# YGL159W Uncharacterized protein YGL159W, Saccharomyces cerevisiae

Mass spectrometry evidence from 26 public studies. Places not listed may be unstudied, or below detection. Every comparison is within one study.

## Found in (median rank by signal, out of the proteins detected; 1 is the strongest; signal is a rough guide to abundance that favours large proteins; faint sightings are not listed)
- cultured cells — no. 2000 of 3800 (23 studies, middle half 1600 to 2400)

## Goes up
- nitrogen limitation (C/N 30) vs carbon limitation, in Saccharomyces cerevisiae chemostat cultures at dilution rate 0.2 per hour: 1.7-fold (n=2)
- nitrogen limitation (C/N 50) vs carbon limitation, in Saccharomyces cerevisiae chemostat cultures at dilution rate 0.2 per hour: 2.2-fold (n=2)
- nitrogen limitation (C/N 115) vs carbon limitation, in Saccharomyces cerevisiae chemostat cultures at dilution rate 0.2 per hour: 2.3-fold (n=2)
- Hsf1 depletion with Msn2/Msn4 deletion vs wild type, at 37 °C for 60 min, in Saccharomyces cerevisiae cells: quantified only in Mutant pellet 37C (n=3)
- 5 h vs 0 h in sporulation medium, in diploid SK1 budding yeast cells: 1.9-fold (n=3)
- 10 h vs 0 h in sporulation medium, in diploid SK1 budding yeast cells: 3-fold (n=3)
- 2 h glycerol at 37°C vs glucose, wild type, in Saccharomyces cerevisiae BY4741 cells: 1.7-fold (n=4)
- desiccated and rehydrated soluble fraction vs total lysate, in clarified lysate of Saccharomyces cerevisiae BY4742 cells from log-phase culture: 2.9-fold (n=3)

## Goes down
- oleate vs glucose as carbon source, in whole cells of Saccharomyces cerevisiae strain BY4741: 1.6-fold (n=4)